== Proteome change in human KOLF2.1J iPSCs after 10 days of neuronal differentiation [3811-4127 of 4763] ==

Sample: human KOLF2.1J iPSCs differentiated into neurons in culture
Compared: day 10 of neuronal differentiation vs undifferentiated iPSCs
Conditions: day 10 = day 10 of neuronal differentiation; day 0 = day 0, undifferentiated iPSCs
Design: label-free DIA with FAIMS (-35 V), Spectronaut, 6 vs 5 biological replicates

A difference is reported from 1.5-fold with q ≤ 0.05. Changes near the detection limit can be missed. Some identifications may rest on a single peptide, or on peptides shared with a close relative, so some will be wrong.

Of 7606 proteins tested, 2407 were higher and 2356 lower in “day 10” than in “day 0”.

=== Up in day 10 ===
KDM3B: 2x; NAV2: 2x; HTRA2: 2x; SRSF12: 1.9x; WASH6P: 1.9x; ZFYVE19: 1.9x; ATP6V1C1: 1.9x; CRTAC1: 1.9x; GIT2: 1.9x; RAB12: 1.9x; FAM8A1: 1.9x; GPR107: 1.9x; MARCKSL1: 1.9x; BCAT1: 1.9x; ARHGAP28: 1.9x; CPPED1: 1.9x; GLUD1: 1.9x; WDR48: 1.9x; USP12: 1.9x; IGDCC4: 1.9x; TTC33: 1.9x; SEC61B: 1.9x; PCOLCE2: 1.9x; DAGLB: 1.9x; SLC39A10: 1.9x; CTTNBP2: 1.9x; ZSWIM8: 1.9x; P4HTM: 1.9x; MT-CO1: 1.9x.
CPT2: 1.9x; PPP1R16B: 1.9x; ARL15: 1.9x; VPS29: 1.9x; MESD: 1.9x; KLHL11: 1.9x; OPA1: 1.9x; ADSS1: 1.9x; MGRN1: 1.9x; RP2: 1.9x; MTX2: 1.9x; RFX1: 1.9x; KBTBD2: 1.9x; PDZD11: 1.9x; SVBP: 1.9x; ADAMTS4: 1.9x; NAXE: 1.9x; F8A1: 1.9x; NCOA1: 1.9x; CUL2: 1.9x; PFDN6: 1.9x; C7orf25: 1.9x; LETM1: 1.9x; RASSF2: 1.9x; NDUFS8: 1.9x; CFAP20: 1.9x; SELL: 1.9x; FKBP1B: 1.9x; MAP2K6: 1.9x.
SUN1: 1.9x; PSMB5: 1.9x; RALA: 1.9x; R3HDM2: 1.9x; NPEPPS: 1.9x; CAB39: 1.9x; PHF21B: 1.9x; NIPSNAP2: 1.9x; PRKCB: 1.9x; EPN2: 1.9x; GLB1: 1.9x; SH3BGRL: 1.9x; GOLT1B: 1.9x; PPP2CB: 1.9x; MAPK7: 1.9x; UBE2M: 1.9x; Krev interaction trapped protein 1 (A0A3B3ITR4): 1.9x; IFIT5: 1.9x; ACTR3B: 1.9x; CEP128: 1.9x; SLC25A12: 1.9x; BPNT2: 1.9x; APOO: 1.9x; TRAPPC4: 1.9x; SGTA: 1.9x; GALC: 1.9x; TCEA2: 1.9x; ERC1: 1.9x; PI4K2B: 1.9x.
AKT3: 1.9x; UNC5B: 1.9x; MACF1: 1.9x; NUDT11: 1.9x; FAM83H: 1.9x; XRN1: 1.9x; ENC1: 1.9x; CLEC16A: 1.9x; RELA: 1.9x; HMG20B: 1.9x; ARHGAP44: 1.9x; PSMD9: 1.9x; SUCLG2: 1.9x; PIGK: 1.9x; PRR14L: 1.9x; ACTG1: 1.9x; PPM1F: 1.9x; GALK1: 1.9x; NCKAP5L: 1.9x; REEP3: 1.9x; RIOK3: 1.9x; DBR1: 1.8x; SCARB2: 1.8x; RPS6KA3: 1.8x; OXCT1: 1.8x; CHMP5: 1.8x; HADHB: 1.8x; ANKRD28: 1.8x; PPP2R5D: 1.8x.
XPNPEP1: 1.8x; CD59: 1.8x; GPR89A/GPR89B: 1.8x; KATNA1: 1.8x; NME3: 1.8x; DVL3: 1.8x; QDPR: 1.8x; MTDH: 1.8x; RTL9: 1.8x; SSH1: 1.8x; PRR11: 1.8x; CAPZB: 1.8x; ARL6: 1.8x; WNK2: 1.8x; BCAT2: 1.8x; WDTC1: 1.8x; GOT1: 1.8x; PDLIM4: 1.8x; ACTR2: 1.8x; NCKAP1: 1.8x; SAMM50: 1.8x; GPRASP2: 1.8x; UGCG: 1.8x; ATP5MF: 1.8x; FNDC3A: 1.8x; ARHGDIA: 1.8x; ARPC2: 1.8x; ATP6V0D1: 1.8x; ACOT7: 1.8x.
REEP5: 1.8x; ANKS1A: 1.8x; TOM1: 1.8x; EXOC2: 1.8x; GRHPR: 1.8x; PITRM1: 1.8x; FH: 1.8x; FAAH: 1.8x; TBC1D9B: 1.8x; GHITM: 1.8x; CDK14: 1.8x; AHDC1: 1.8x; BLVRA: 1.8x; WIPF1: 1.8x.

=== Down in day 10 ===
ZMYM6: 1.8x; POLR1B: 1.8x; KIFBP: 1.8x; ORMDL3: 1.8x; DDX3X: 1.8x; PTGR2: 1.8x; PDCD2L: 1.8x; TBC1D13: 1.8x; MRPS9: 1.8x; GPALPP1: 1.8x; SMC3: 1.8x; PLPP3: 1.8x; RINT1: 1.8x; CCDC134: 1.8x; THOC6: 1.8x; ZMYM2: 1.8x; PRR12: 1.8x; AK2: 1.8x; IARS1: 1.8x; FIP1L1: 1.8x; RABAC1: 1.8x; ZXDC: 1.8x; TUSC2: 1.8x; EIF3G: 1.8x; COPE: 1.8x.
RPL38: 1.8x; DHX16: 1.8x; SMPD4: 1.8x; COPS7A: 1.8x; EPRS1: 1.8x; PBXIP1: 1.8x; TEFM: 1.8x; TRIM24: 1.8x; MPG: 1.8x; MYH1: 1.8x; TADA3: 1.8x; AAGAB: 1.8x; OSTC: 1.8x; GLDC: 1.8x; TOX4: 1.8x; ZC3H4: 1.8x; NUP35: 1.8x; ZDHHC7: 1.8x; IKBIP: 1.8x; SAP130: 1.8x; L3MBTL3: 1.8x; OCIAD1: 1.8x; SND1: 1.8x; RPL3: 1.8x; RPS14: 1.8x.
THOC1: 1.8x; CEPT1: 1.8x; ILK: 1.8x; HDAC3: 1.8x; ETF1: 1.8x; PLA2G6: 1.8x; CDC5L: 1.8x; RABEPK: 1.8x; TMEM115: 1.8x; ORC5: 1.8x; ARID3B: 1.8x; ATN1: 1.8x; SNX27: 1.8x; GTF2I: 1.8x; RPL24: 1.8x; USP42: 1.8x; PPID: 1.8x; GYG2: 1.8x; LSM14B: 1.8x; ZC3HC1: 1.8x; MPV17L2: 1.8x; KCNN2: 1.8x; DHPS: 1.8x; ARID4B: 1.8x; MTMR14: 1.7x.
DDX46: 1.7x; URI1: 1.7x; BTF3: 1.7x; ATG101: 1.7x; TRO: 1.7x; TTC21B: 1.7x; CHD4: 1.7x; RPS28: 1.7x; NUDCD1: 1.7x; KIAA2013: 1.7x; DEK: 1.7x; RPUSD4: 1.7x; FAM193A: 1.7x; DHRS4: 1.7x; PTPN13: 1.7x; TRMT1L: 1.7x; RPS25: 1.7x; ZZZ3: 1.7x; CEP350: 1.7x; NSUN2: 1.7x; TFRC: 1.7x; RPRD1A: 1.7x; DCP2: 1.7x; PRPF3: 1.7x; EIF3L: 1.7x.
MSH3: 1.7x; CHPF: 1.7x; PDS5A: 1.7x; FAT1: 1.7x; ATXN2L: 1.7x; XRCC4: 1.7x; ARHGEF1: 1.7x; EIF2A: 1.7x; EIF2S2: 1.7x; RCCD1: 1.7x; SLC2A1: 1.7x; RPL9: 1.7x; LRRC41: 1.7x; CUTC: 1.7x; FGFR1: 1.7x; DCPS: 1.7x; CDAN1: 1.7x; UROD: 1.7x; LEO1: 1.7x; CSTF1: 1.7x; CNOT7: 1.7x; IKBKB: 1.7x; RPS27L: 1.7x; COPZ1: 1.7x; ZBED1: 1.7x.
PUF60: 1.7x; MAP4K2: 1.7x; TACO1: 1.7x; HELZ: 1.7x; NUF2: 1.7x; CLP1: 1.7x; ING1: 1.7x; ZDHHC13: 1.7x; TCF20: 1.7x; SLC27A3: 1.7x; TMEM209: 1.7x; TCEA1: 1.7x; POLR3F: 1.7x; NTM: 1.7x; PRPF4: 1.7x; PHF10: 1.7x; AMZ2: 1.7x; MRPL47: 1.7x; SH3BP4: 1.7x; EARS2: 1.7x; ZCCHC14: 1.7x; HS2ST1: 1.7x; EXOSC8: 1.7x; METAP1: 1.7x; NEDD4: 1.7x.
CMSS1: 1.7x; XPO1: 1.7x; PPIL2: 1.7x; PPP1R10: 1.7x; BAZ2A: 1.7x; GCA: 1.7x; RAPGEF6: 1.7x; EXOSC9: 1.7x.